## Cerebrospinal fluid proteome of 3-month-old wild-type mice (1 to 227 of 682)

Cerebrospinal fluid was drawn from the cisterna magna of adult wild-type mice and digested without further fractionation. CSF contains proteins filtered from blood plasma together with proteins secreted or shed by brain cells, choroid plexus and meninges.

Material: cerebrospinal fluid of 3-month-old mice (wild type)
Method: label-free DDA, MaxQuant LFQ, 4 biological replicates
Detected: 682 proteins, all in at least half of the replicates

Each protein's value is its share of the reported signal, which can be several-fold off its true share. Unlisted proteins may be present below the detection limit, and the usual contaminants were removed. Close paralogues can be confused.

{"symbol": "Alb", "protein": "Albumin", "share (ppm)": 320000, "detected_in": "4/4"}
{"symbol": "Apoe", "protein": "Apolipoprotein E", "share (ppm)": 67000, "detected_in": "4/4"}
{"symbol": "Ptgds", "protein": "Prostaglandin-H2 D-isomerase", "share (ppm)": 55000, "detected_in": "4/4"}
{"symbol": "Serpina1d", "protein": "Alpha-1-antitrypsin 1-4", "share (ppm)": 34000, "detected_in": "4/4"}
{"symbol": "Enpp2", "protein": "Autotaxin", "share (ppm)": 29000, "detected_in": "4/4"}
{"symbol": "Clu", "protein": "Clusterin", "share (ppm)": 29000, "detected_in": "4/4"}
{"symbol": "Sparcl1", "protein": "SPARC-like protein 1", "share (ppm)": 23000, "detected_in": "4/4"}
{"symbol": "Chgb", "protein": "Secretogranin-1", "share (ppm)": 23000, "detected_in": "4/4"}
{"symbol": "Cst3", "protein": "Cystatin-C", "share (ppm)": 19000, "detected_in": "4/4"}
{"symbol": "Apoa1", "protein": "Apolipoprotein A-I", "share (ppm)": 14000, "detected_in": "4/4"}
{"symbol": "Serpina3k", "protein": "Serine protease inhibitor A3K", "share (ppm)": 14000, "detected_in": "4/4"}
{"symbol": "Ahsg", "protein": "Alpha-2-HS-glycoprotein", "share (ppm)": 13000, "detected_in": "4/4"}
{"symbol": "C3", "protein": "Complement C3", "share (ppm)": 12000, "detected_in": "4/4"}
{"symbol": "Gsn", "protein": "Gelsolin", "share (ppm)": 11000, "detected_in": "4/4"}
{"symbol": "Chga", "protein": "Chromogranin-A", "share (ppm)": 11000, "detected_in": "4/4"}
{"symbol": "App", "protein": "Amyloid-beta precursor protein", "share (ppm)": 10000, "detected_in": "4/4"}
{"symbol": "Apoa4", "protein": "Apolipoprotein A-IV", "share (ppm)": 10000, "detected_in": "4/4"}
{"symbol": "Hpx", "protein": "Hemopexin", "share (ppm)": 10000, "detected_in": "4/4"}
{"symbol": "Pcsk1n", "protein": "ProSAAS", "share (ppm)": 8800, "detected_in": "4/4"}
{"symbol": "Agt", "protein": "Angiotensinogen", "share (ppm)": 8200, "detected_in": "4/4"}
{"symbol": "Serpina1c/Serpina1a", "protein": "Alpha-1-antitrypsin 1-3", "share (ppm)": 8200, "detected_in": "4/4"}
{"symbol": "Gc", "protein": "Vitamin D-binding protein", "share (ppm)": 7700, "detected_in": "4/4"}
{"symbol": "Aplp1", "protein": "Amyloid beta precursor like protein 1", "share (ppm)": 6900, "detected_in": "4/4"}
{"symbol": "Scg2", "protein": "Secretogranin-2", "share (ppm)": 6600, "detected_in": "4/4"}
{"symbol": "Scg3", "protein": "Secretogranin-3", "share (ppm)": 6500, "detected_in": "4/4"}
{"symbol": "C4b", "protein": "Complement C4-B", "share (ppm)": 5200, "detected_in": "4/4"}
{"symbol": "Kng1", "protein": "Kininogen-1", "share (ppm)": 5100, "detected_in": "4/4"}
{"symbol": "Tf", "protein": "Serotransferrin", "share (ppm)": 4900, "detected_in": "4/4"}
{"symbol": "A2m", "protein": "Alpha-2-macroglobulin-P", "share (ppm)": 4500, "detected_in": "4/4"}
{"symbol": "Cp", "protein": "Ceruloplasmin", "share (ppm)": 4500, "detected_in": "4/4"}
{"symbol": "Serpinc1", "protein": "Antithrombin-III", "share (ppm)": 4400, "detected_in": "4/4"}
{"symbol": "Plg", "protein": "Plasminogen", "share (ppm)": 4300, "detected_in": "4/4"}
{"symbol": "Ncam1", "protein": "Neural cell adhesion molecule 1", "share (ppm)": 4200, "detected_in": "4/4"}
{"symbol": "Hexb", "protein": "Beta-hexosaminidase subunit beta", "share (ppm)": 4100, "detected_in": "4/4"}
{"symbol": "Penk", "protein": "Proenkephalin-A", "share (ppm)": 3800, "detected_in": "4/4"}
{"symbol": "Cdh2", "protein": "Cadherin-2", "share (ppm)": 3700, "detected_in": "4/4"}
{"symbol": "Ces1c", "protein": "Carboxylesterase 1C", "share (ppm)": 3600, "detected_in": "4/4"}
{"symbol": "Ttr", "protein": "Transthyretin", "share (ppm)": 3500, "detected_in": "4/4"}
{"symbol": "Igfbp2", "protein": "Insulin-like growth factor-binding protein 2", "share (ppm)": 3400, "detected_in": "4/4"}
{"symbol": "Gm2a", "protein": "Ganglioside GM2 activator", "share (ppm)": 3400, "detected_in": "4/4"}
{"symbol": "Cpe", "protein": "Carboxypeptidase E", "share (ppm)": 3100, "detected_in": "4/4"}
{"symbol": "Pzp", "protein": "Pregnancy zone protein", "share (ppm)": 2900, "detected_in": "4/4"}
{"symbol": "Dkk3", "protein": "Dickkopf-related protein 3", "share (ppm)": 2700, "detected_in": "4/4"}
{"symbol": "Pltp", "protein": "Phospholipid transfer protein", "share (ppm)": 2600, "detected_in": "4/4"}
{"symbol": "B2m", "protein": "Beta-2-microglobulin", "share (ppm)": 2500, "detected_in": "4/4"}
{"symbol": "Scg5", "protein": "Neuroendocrine protein 7B2", "share (ppm)": 2300, "detected_in": "4/4"}
{"symbol": "Apod", "protein": "Apolipoprotein D", "share (ppm)": 2300, "detected_in": "4/4"}
{"symbol": "Serping1", "protein": "Plasma protease C1 inhibitor", "share (ppm)": 2100, "detected_in": "4/4"}
{"symbol": "A1bg", "protein": "Alpha-1B-glycoprotein", "share (ppm)": 2100, "detected_in": "4/4"}
{"symbol": "Fn1", "protein": "Fibronectin", "share (ppm)": 2100, "detected_in": "4/4"}
{"symbol": "Pkm", "protein": "Pyruvate kinase PKM", "share (ppm)": 2000, "detected_in": "4/4"}
{"symbol": "Bcan", "protein": "Brevican core protein", "share (ppm)": 2000, "detected_in": "4/4"}
{"symbol": "Nell2", "protein": "Protein kinase C-binding protein NELL2", "share (ppm)": 2000, "detected_in": "4/4"}
{"symbol": "Serpina3n", "protein": "Serine protease inhibitor A3N", "share (ppm)": 1900, "detected_in": "4/4"}
{"symbol": "Afm", "protein": "Afamin", "share (ppm)": 1800, "detected_in": "4/4"}
{"symbol": "Mug1", "protein": "Murinoglobulin-1", "share (ppm)": 1800, "detected_in": "4/4"}
{"symbol": "Cntn1", "protein": "Contactin-1", "share (ppm)": 1800, "detected_in": "4/4"}
{"symbol": "Cfh", "protein": "Complement factor H", "share (ppm)": 1700, "detected_in": "4/4"}
{"symbol": "Pla2g7", "protein": "Platelet-activating factor acetylhydrolase", "share (ppm)": 1700, "detected_in": "4/4"}
{"symbol": "Vtn", "protein": "Vitronectin", "share (ppm)": 1600, "detected_in": "4/4"}
{"symbol": "Chl1", "protein": "Neural cell adhesion molecule L1-like protein", "share (ppm)": 1600, "detected_in": "4/4"}
{"symbol": "Cfd", "protein": "Complement factor D", "share (ppm)": 1600, "detected_in": "4/4"}
{"symbol": "Serpinf2", "protein": "Alpha-2-antiplasmin", "share (ppm)": 1600, "detected_in": "4/4"}
{"symbol": "Nrcam", "protein": "Neuronal cell adhesion molecule", "share (ppm)": 1500, "detected_in": "4/4"}
{"symbol": "Nptxr", "protein": "Neuronal pentraxin receptor", "share (ppm)": 1500, "detected_in": "4/4"}
{"symbol": "Clstn1", "protein": "Calsyntenin-1", "share (ppm)": 1500, "detected_in": "4/4"}
{"symbol": "Lsamp", "protein": "Limbic system-associated membrane protein", "share (ppm)": 1400, "detected_in": "4/4"}
{"symbol": "Ly6h", "protein": "Lymphocyte antigen 6H", "share (ppm)": 1300, "detected_in": "4/4"}
{"symbol": "Cfb", "protein": "Complement factor B", "share (ppm)": 1300, "detected_in": "4/4"}
{"symbol": "Ntm", "protein": "Neurotrimin", "share (ppm)": 1300, "detected_in": "4/4"}
{"symbol": "Apoa2", "protein": "Apolipoprotein A-II", "share (ppm)": 1300, "detected_in": "4/4"}
{"symbol": "Ctsd", "protein": "Cathepsin D", "share (ppm)": 1200, "detected_in": "4/4"}
{"symbol": "Aplp2", "protein": "Amyloid beta precursor like protein 2", "share (ppm)": 1200, "detected_in": "4/4"}
{"symbol": "Sema7a", "protein": "Semaphorin-7A", "share (ppm)": 1200, "detected_in": "4/4"}
{"symbol": "Qsox1", "protein": "Sulfhydryl oxidase 1", "share (ppm)": 1200, "detected_in": "4/4"}
{"symbol": "Serpinf1", "protein": "Pigment epithelium-derived factor", "share (ppm)": 1200, "detected_in": "4/4"}
{"symbol": "Ptprn2", "protein": "Receptor-type tyrosine-protein phosphatase N2", "share (ppm)": 1200, "detected_in": "4/4"}
{"symbol": "Ccn3", "protein": "CCN family member 3", "share (ppm)": 1200, "detected_in": "4/4"}
{"symbol": "Serpina6", "protein": "Corticosteroid-binding globulin", "share (ppm)": 1100, "detected_in": "4/4"}
{"symbol": "Actg1", "protein": "Actin, cytoplasmic 2", "share (ppm)": 1100, "detected_in": "4/4"}
{"symbol": "Ptprz1", "protein": "Receptor-type tyrosine-protein phosphatase zeta", "share (ppm)": 1100, "detected_in": "4/4"}
{"symbol": "Ldhb", "protein": "L-lactate dehydrogenase B chain", "share (ppm)": 1100, "detected_in": "4/4"}
{"symbol": "Atp6ap1", "protein": "V-type proton ATPase subunit S1", "share (ppm)": 1100, "detected_in": "4/4"}
{"symbol": "Serpina1b", "protein": "Alpha-1-antitrypsin 1-2", "share (ppm)": 1100, "detected_in": "4/4"}
{"symbol": "Pam", "protein": "Peptidyl-glycine alpha-amidating monooxygenase", "share (ppm)": 1000, "detected_in": "4/4"}
{"symbol": "Inhca", "protein": "Inhibitor of carbonic anhydrase", "share (ppm)": 1000, "detected_in": "4/4"}
{"symbol": "Sparc", "protein": "SPARC", "share (ppm)": 1000, "detected_in": "4/4"}
{"symbol": "Fam3c", "protein": "Protein FAM3C", "share (ppm)": 1000, "detected_in": "4/4"}
{"symbol": "F2", "protein": "Prothrombin", "share (ppm)": 1000, "detected_in": "4/4"}
{"symbol": "Cntn2", "protein": "Contactin-2", "share (ppm)": 990, "detected_in": "4/4"}
{"symbol": "Aldoa", "protein": "Fructose-bisphosphate aldolase A", "share (ppm)": 980, "detected_in": "4/4"}
{"symbol": "Gapdh", "protein": "Glyceraldehyde-3-phosphate dehydrogenase", "share (ppm)": 970, "detected_in": "4/4"}
{"symbol": "P03987", "protein": "Ig gamma-3 chain C region", "share (ppm)": 930, "detected_in": "4/4"}
{"symbol": "Fbln1", "protein": "Fibulin-1", "share (ppm)": 920, "detected_in": "4/4"}
{"symbol": "Cacna2d1", "protein": "Voltage-dependent calcium channel subunit alpha-2/delta-1", "share (ppm)": 920, "detected_in": "4/4"}
{"symbol": "Serpind1", "protein": "Heparin cofactor 2", "share (ppm)": 910, "detected_in": "4/4"}
{"symbol": "Cfi", "protein": "Complement factor I", "share (ppm)": 910, "detected_in": "4/4"}
{"symbol": "Ctsb", "protein": "Cathepsin B", "share (ppm)": 870, "detected_in": "4/4"}
{"symbol": "Sod1", "protein": "Superoxide dismutase [Cu-Zn]", "share (ppm)": 870, "detected_in": "4/4"}
{"symbol": "Igf2", "protein": "Insulin-like growth factor 2", "share (ppm)": 850, "detected_in": "4/4"}
{"symbol": "Nrxn3", "protein": "Neurexin-3", "share (ppm)": 850, "detected_in": "4/4"}
{"symbol": "Ogn", "protein": "Mimecan", "share (ppm)": 840, "detected_in": "4/4"}
{"symbol": "Pcolce", "protein": "Procollagen C-endopeptidase enhancer 1", "share (ppm)": 820, "detected_in": "4/4"}
{"symbol": "Nptx1", "protein": "Neuronal pentraxin-1", "share (ppm)": 810, "detected_in": "4/4"}
{"symbol": "Psap", "protein": "Prosaposin", "share (ppm)": 810, "detected_in": "4/4"}
{"symbol": "Nrxn1", "protein": "Neurexin-1", "share (ppm)": 800, "detected_in": "4/4"}
{"symbol": "Efemp1", "protein": "EGF-containing fibulin-like extracellular matrix protein 1", "share (ppm)": 780, "detected_in": "4/4"}
{"symbol": "Pik3ip1", "protein": "Phosphoinositide-3-kinase-interacting protein 1", "share (ppm)": 750, "detected_in": "4/4"}
{"symbol": "Apoh", "protein": "Beta-2-glycoprotein 1", "share (ppm)": 710, "detected_in": "4/4"}
{"symbol": "Coch", "protein": "Cochlin", "share (ppm)": 700, "detected_in": "4/4"}
{"symbol": "B4gat1", "protein": "Beta-1,4-glucuronyltransferase 1", "share (ppm)": 690, "detected_in": "4/4"}
{"symbol": "Sez6l2", "protein": "Seizure 6-like protein 2", "share (ppm)": 680, "detected_in": "4/4"}
{"symbol": "Fga", "protein": "Fibrinogen alpha chain", "share (ppm)": 660, "detected_in": "4/4"}
{"symbol": "Sod3", "protein": "Extracellular superoxide dismutase [Cu-Zn]", "share (ppm)": 650, "detected_in": "4/4"}
{"symbol": "Lum", "protein": "Lumican", "share (ppm)": 640, "detected_in": "4/4"}
{"symbol": "Cdh13", "protein": "Cadherin-13", "share (ppm)": 630, "detected_in": "4/4"}
{"symbol": "Spp1", "protein": "Osteopontin", "share (ppm)": 620, "detected_in": "4/4"}
{"symbol": "Orm1", "protein": "Alpha-1-acid glycoprotein 1", "share (ppm)": 610, "detected_in": "4/4"}
{"symbol": "Serpini1", "protein": "Neuroserpin", "share (ppm)": 610, "detected_in": "4/4"}
{"symbol": "Itih2", "protein": "Inter-alpha-trypsin inhibitor heavy chain H2", "share (ppm)": 600, "detected_in": "4/4"}
{"symbol": "Nucb1", "protein": "Nucleobindin-1", "share (ppm)": 600, "detected_in": "4/4"}
{"symbol": "Thy1", "protein": "Thy-1 membrane glycoprotein", "share (ppm)": 600, "detected_in": "4/4"}
{"symbol": "Fetub", "protein": "Fetuin-B", "share (ppm)": 580, "detected_in": "4/4"}
{"symbol": "Tcn2", "protein": "Transcobalamin-2", "share (ppm)": 580, "detected_in": "4/4"}
{"symbol": "F5", "protein": "Coagulation factor V", "share (ppm)": 570, "detected_in": "4/4"}
{"symbol": "Itm2b", "protein": "Integral membrane protein 2B", "share (ppm)": 520, "detected_in": "4/4"}
{"symbol": "Rbp4", "protein": "Retinol-binding protein 4", "share (ppm)": 510, "detected_in": "4/4"}
{"symbol": "Hcrt", "protein": "Hypocretin neuropeptide precursor", "share (ppm)": 490, "detected_in": "4/4"}
{"symbol": "Lbp", "protein": "Lipopolysaccharide-binding protein", "share (ppm)": 490, "detected_in": "4/4"}
{"symbol": "Hrg", "protein": "Histidine-rich glycoprotein", "share (ppm)": 450, "detected_in": "4/4"}
{"symbol": "Reln", "protein": "Reelin", "share (ppm)": 450, "detected_in": "4/4"}
{"symbol": "Ctsz", "protein": "Cathepsin Z", "share (ppm)": 440, "detected_in": "4/4"}
{"symbol": "Ecrg4", "protein": "Augurin", "share (ppm)": 440, "detected_in": "3/4"}
{"symbol": "Azgp1", "protein": "Zinc-alpha-2-glycoprotein", "share (ppm)": 440, "detected_in": "4/4"}
{"symbol": "Dag1", "protein": "Dystroglycan 1", "share (ppm)": 430, "detected_in": "4/4"}
{"symbol": "Eno1", "protein": "Alpha-enolase", "share (ppm)": 430, "detected_in": "4/4"}
{"symbol": "Npc2", "protein": "NPC intracellular cholesterol transporter 2", "share (ppm)": 430, "detected_in": "4/4"}
{"symbol": "Gas6", "protein": "Growth arrest-specific protein 6", "share (ppm)": 420, "detected_in": "4/4"}
{"symbol": "Ckb", "protein": "Creatine kinase B-type", "share (ppm)": 410, "detected_in": "4/4"}
{"symbol": "Tpi1", "protein": "Triosephosphate isomerase", "share (ppm)": 410, "detected_in": "4/4"}
{"symbol": "Fgg", "protein": "Fibrinogen gamma chain", "share (ppm)": 410, "detected_in": "4/4"}
{"symbol": "Ctsa", "protein": "Lysosomal protective protein", "share (ppm)": 400, "detected_in": "4/4"}
{"symbol": "Gpld1", "protein": "Phosphatidylinositol-glycan-specific phospholipase D", "share (ppm)": 400, "detected_in": "4/4"}
{"symbol": "Sorl1", "protein": "Sortilin-related receptor", "share (ppm)": 390, "detected_in": "4/4"}
{"symbol": "Nbl1", "protein": "Neuroblastoma suppressor of tumorigenicity 1", "share (ppm)": 390, "detected_in": "4/4"}
{"symbol": "Csf1r", "protein": "Macrophage colony-stimulating factor 1 receptor", "share (ppm)": 390, "detected_in": "4/4"}
{"symbol": "Lyz2", "protein": "Lysozyme C-2", "share (ppm)": 380, "detected_in": "4/4"}
{"symbol": "Aebp1", "protein": "Adipocyte enhancer-binding protein 1", "share (ppm)": 380, "detected_in": "4/4"}
{"symbol": "Prnp", "protein": "Major prion protein", "share (ppm)": 370, "detected_in": "4/4"}
{"symbol": "Igfbp6", "protein": "Insulin-like growth factor-binding protein 6", "share (ppm)": 370, "detected_in": "4/4"}
{"symbol": "Ckm", "protein": "Creatine kinase M-type", "share (ppm)": 350, "detected_in": "4/4"}
{"symbol": "Igfbp3", "protein": "Insulin-like growth factor-binding protein 3", "share (ppm)": 350, "detected_in": "4/4"}
{"symbol": "Lrrc4b", "protein": "Leucine-rich repeat-containing protein 4B", "share (ppm)": 330, "detected_in": "4/4"}
{"symbol": "Col1a1", "protein": "Collagen alpha-1(I) chain", "share (ppm)": 330, "detected_in": "4/4"}
{"symbol": "Ace", "protein": "Angiotensin-converting enzyme", "share (ppm)": 330, "detected_in": "4/4"}
{"symbol": "C2", "protein": "Complement C2", "share (ppm)": 330, "detected_in": "4/4"}
{"symbol": "Ctsl", "protein": "Procathepsin L", "share (ppm)": 320, "detected_in": "4/4"}
{"symbol": "Fstl1", "protein": "Follistatin-related protein 1", "share (ppm)": 320, "detected_in": "4/4"}
{"symbol": "Clec3b", "protein": "Tetranectin", "share (ppm)": 320, "detected_in": "4/4"}
{"symbol": "Serpina3m", "protein": "Serine protease inhibitor A3M", "share (ppm)": 320, "detected_in": "4/4"}
{"symbol": "Negr1", "protein": "Neuronal growth regulator 1", "share (ppm)": 320, "detected_in": "4/4"}
{"symbol": "Pcsk2", "protein": "Neuroendocrine convertase 2", "share (ppm)": 310, "detected_in": "4/4"}
{"symbol": "Tmem132a", "protein": "Transmembrane protein 132A", "share (ppm)": 310, "detected_in": "4/4"}
{"symbol": "Pvalb", "protein": "Parvalbumin alpha", "share (ppm)": 310, "detected_in": "4/4"}
{"symbol": "Pros1", "protein": "Vitamin K-dependent protein S", "share (ppm)": 300, "detected_in": "4/4"}
{"symbol": "Timp2", "protein": "Metalloproteinase inhibitor 2", "share (ppm)": 290, "detected_in": "4/4"}
{"symbol": "Cgref1", "protein": "Cell growth regulator with EF hand domain protein 1", "share (ppm)": 290, "detected_in": "4/4"}
{"symbol": "Plxdc2", "protein": "Plexin domain-containing protein 2", "share (ppm)": 290, "detected_in": "4/4"}
{"symbol": "Prrt3", "protein": "Proline-rich transmembrane protein 3", "share (ppm)": 280, "detected_in": "4/4"}
{"symbol": "Basp1", "protein": "Brain acid soluble protein 1", "share (ppm)": 280, "detected_in": "4/4"}
{"symbol": "Lgals3bp", "protein": "Galectin-3-binding protein", "share (ppm)": 270, "detected_in": "4/4"}
{"symbol": "Ncan", "protein": "Neurocan core protein", "share (ppm)": 270, "detected_in": "4/4"}
{"symbol": "Epha4", "protein": "Ephrin type-A receptor 4", "share (ppm)": 270, "detected_in": "4/4"}
{"symbol": "Man2b1", "protein": "Lysosomal alpha-mannosidase", "share (ppm)": 270, "detected_in": "4/4"}
{"symbol": "Itih5", "protein": "Inter-alpha-trypsin inhibitor heavy chain H5", "share (ppm)": 270, "detected_in": "4/4"}
{"symbol": "Spock2", "protein": "Testican-2", "share (ppm)": 270, "detected_in": "4/4"}
{"symbol": "Atp1a1", "protein": "Sodium/potassium-transporting ATPase subunit alpha-1", "share (ppm)": 270, "detected_in": "4/4"}
{"symbol": "Ighg2b", "protein": "Immunoglobulin heavy constant gamma 2B", "share (ppm)": 270, "detected_in": "4/4"}
{"symbol": "Ecm1", "protein": "Extracellular matrix protein 1", "share (ppm)": 260, "detected_in": "4/4"}
{"symbol": "Prdx6", "protein": "Peroxiredoxin-6", "share (ppm)": 260, "detected_in": "4/4"}
{"symbol": "Cpq", "protein": "Carboxypeptidase Q", "share (ppm)": 260, "detected_in": "4/4"}
{"symbol": "Igfbp4", "protein": "Insulin-like growth factor-binding protein 4", "share (ppm)": 260, "detected_in": "4/4"}
{"symbol": "Clstn3", "protein": "Calsyntenin-3", "share (ppm)": 250, "detected_in": "4/4"}
{"symbol": "Lfng", "protein": "Beta-1,3-N-acetylglucosaminyltransferase lunatic fringe", "share (ppm)": 250, "detected_in": "4/4"}
{"symbol": "Col1a2", "protein": "Collagen alpha-2(I) chain", "share (ppm)": 250, "detected_in": "4/4"}
{"symbol": "Ptprn", "protein": "Receptor-type tyrosine-protein phosphatase-like N", "share (ppm)": 240, "detected_in": "4/4"}
{"symbol": "Omg", "protein": "Oligodendrocyte-myelin glycoprotein", "share (ppm)": 240, "detected_in": "4/4"}
{"symbol": "Hspg2", "protein": "Basement membrane-specific heparan sulfate proteoglycan core protein", "share (ppm)": 240, "detected_in": "4/4"}
{"symbol": "Metrn", "protein": "Meteorin", "share (ppm)": 240, "detected_in": "4/4"}
{"symbol": "Vstm2a", "protein": "V-set and transmembrane domain-containing protein 2A", "share (ppm)": 240, "detected_in": "4/4"}
{"symbol": "Rgma", "protein": "Repulsive guidance molecule A", "share (ppm)": 240, "detected_in": "4/4"}
{"symbol": "Itih4", "protein": "Inter alpha-trypsin inhibitor, heavy chain 4", "share (ppm)": 240, "detected_in": "4/4"}
{"symbol": "Lrp1", "protein": "Prolow-density lipoprotein receptor-related protein 1", "share (ppm)": 240, "detected_in": "4/4"}
{"symbol": "Hspa5", "protein": "Endoplasmic reticulum chaperone BiP", "share (ppm)": 230, "detected_in": "4/4"}
{"symbol": "Ly86", "protein": "Lymphocyte antigen 86", "share (ppm)": 230, "detected_in": "4/4"}
{"symbol": "Plod1", "protein": "Procollagen-lysine,2-oxoglutarate 5-dioxygenase 1", "share (ppm)": 230, "detected_in": "4/4"}
{"symbol": "Serpina1e", "protein": "Alpha-1-antitrypsin 1-5", "share (ppm)": 230, "detected_in": "4/4"}
{"symbol": "Il1rap", "protein": "Interleukin-1 receptor accessory protein", "share (ppm)": 230, "detected_in": "4/4"}
{"symbol": "Tgfbi", "protein": "Transforming growth factor-beta-induced protein ig-h3", "share (ppm)": 230, "detected_in": "4/4"}
{"symbol": "Prdx2", "protein": "Peroxiredoxin-2", "share (ppm)": 220, "detected_in": "4/4"}
{"symbol": "Mdh1", "protein": "Malate dehydrogenase, cytoplasmic", "share (ppm)": 220, "detected_in": "4/4"}
{"symbol": "Eef1a1/Eef1a2", "protein": "Elongation factor 1-alpha 1", "share (ppm)": 220, "detected_in": "4/4"}
{"symbol": "Lamb2", "protein": "Laminin subunit beta-2", "share (ppm)": 220, "detected_in": "4/4"}
{"symbol": "Ggh", "protein": "Gamma-glutamyl hydrolase", "share (ppm)": 210, "detected_in": "4/4"}
{"symbol": "Sdf4", "protein": "45 kDa calcium-binding protein", "share (ppm)": 210, "detected_in": "4/4"}
{"symbol": "Gpc1", "protein": "Glypican-1", "share (ppm)": 210, "detected_in": "4/4"}
{"symbol": "Ighg1", "protein": "Ig gamma-1 chain C region secreted form", "share (ppm)": 210, "detected_in": "4/4"}
{"symbol": "Lcat", "protein": "Phosphatidylcholine-sterol acyltransferase", "share (ppm)": 210, "detected_in": "4/4"}
{"symbol": "Pnoc", "protein": "Prepronociceptin", "share (ppm)": 210, "detected_in": "4/4"}
{"symbol": "Pmch", "protein": "Pro-MCH", "share (ppm)": 210, "detected_in": "4/4"}
{"symbol": "Cspg5", "protein": "Chondroitin sulfate proteoglycan 5", "share (ppm)": 210, "detected_in": "4/4"}
{"symbol": "Lifr", "protein": "Leukemia inhibitory factor receptor", "share (ppm)": 200, "detected_in": "4/4"}
{"symbol": "Klkb1", "protein": "Plasma kallikrein", "share (ppm)": 200, "detected_in": "4/4"}
{"symbol": "Prg4", "protein": "Proteoglycan 4", "share (ppm)": 200, "detected_in": "4/4"}
{"symbol": "Nicol1", "protein": "NELL2-interacting cell ontogeny regulator 1", "share (ppm)": 200, "detected_in": "4/4"}
{"symbol": "Pdyn", "protein": "Proenkephalin-B", "share (ppm)": 200, "detected_in": "4/4"}
{"symbol": "Sez6l", "protein": "Seizure 6-like protein", "share (ppm)": 200, "detected_in": "4/4"}
{"symbol": "Fmod", "protein": "Fibromodulin", "share (ppm)": 200, "detected_in": "4/4"}
{"symbol": "Cadm1", "protein": "Cell adhesion molecule 1", "share (ppm)": 190, "detected_in": "4/4"}
{"symbol": "Ncam2", "protein": "Neural cell adhesion molecule 2", "share (ppm)": 190, "detected_in": "4/4"}
{"symbol": "Extl2", "protein": "Exostosin-like 2", "share (ppm)": 190, "detected_in": "4/4"}
{"symbol": "Cx3cl1", "protein": "Fractalkine", "share (ppm)": 190, "detected_in": "4/4"}
{"symbol": "Itih3", "protein": "Inter-alpha-trypsin inhibitor heavy chain H3", "share (ppm)": 190, "detected_in": "4/4"}
{"symbol": "Efemp2", "protein": "EGF-containing fibulin-like extracellular matrix protein 2", "share (ppm)": 190, "detected_in": "4/4"}
{"symbol": "Dcn", "protein": "Decorin", "share (ppm)": 190, "detected_in": "4/4"}
{"symbol": "Nfasc", "protein": "Neurofascin", "share (ppm)": 190, "detected_in": "4/4"}
{"symbol": "Igfbp5", "protein": "Insulin-like growth factor-binding protein 5", "share (ppm)": 190, "detected_in": "4/4"}

Plasma-derived proteins such as albumin, alpha-1-antitrypsin, apolipoprotein A-I and hemopexin sit beside brain-derived proteins such as prostaglandin D synthase (Ptgds), cystatin C, clusterin, autotaxin and the chromogranin/secretogranin family. Shed neuronal ectodomains such as amyloid precursor protein, NCAM1 and N-cadherin are also detected.